**Macaca mulatta LGALS3 – Galectin**

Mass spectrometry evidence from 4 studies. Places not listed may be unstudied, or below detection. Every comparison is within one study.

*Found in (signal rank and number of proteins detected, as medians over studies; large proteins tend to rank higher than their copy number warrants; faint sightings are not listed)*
- cecum  rank 170 of 6500 (1 study)
- ileocecum  rank 230 of 5300 (1 study)
- skin of back  rank 300 of 5300 (1 study)
- facial skin  rank 280 of 3400 (1 study)
- duodenum  rank 410 of 5900 (1 study)
- lung  rank 540 of 6200 (1 study)
- aortic arch  rank 560 of 4800 (1 study)
- stomach  rank 730 of 6600 (1 study)
- femoral artery  rank 580 of 3500 (1 study)
- fallopian tube  rank 820 of 6400 (1 study)
- seminal plasma  rank 430 of 1600 (1 study)
- uterus  rank 800 of 4800 (1 study)
- carotid artery  rank 770 of 4500 (1 study)
- kidney  rank 920 of 5900 (1 study)
- femoral vein  rank 810 of 3300 (1 study)
- thyroid gland  rank 1100 of 5000 (1 study)
- cerebrospinal fluid  rank 490 of 750 (1 study)
- thymus  rank 1500 of 6800 (1 study)
- ovary  rank 1200 of 4400 (1 study)
- spleen  rank 1600 of 6400 (1 study)
- adrenal gland  rank 2200 of 7100 (1 study)
- skeletal muscle  rank 1200 of 2000 (1 study)
- pancreas  rank 2000 of 5300 (1 study)
- heart  rank 2000 of 3300 (1 study)
- supramarginal gyrus  rank 3500 of 6200 (1 study)
- pituitary gland  rank 4100 of 7200 (1 study)
- hypothalamus  rank 3900 of 6100 (1 study)

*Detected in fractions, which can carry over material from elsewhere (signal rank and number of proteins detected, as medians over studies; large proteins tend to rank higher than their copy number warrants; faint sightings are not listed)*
- amniotic fluid, depleted of abundant proteins  rank 350 of 1300 (1 study)

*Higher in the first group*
- gestation day 110 vs day 85 — albumin-depleted amniotic fluid from pregnant rhesus macaques — 1.7x (n=7)
- elderly (23-27 years) vs juvenile (3 years) — ovary of female rhesus macaques — 2.4x (n=4)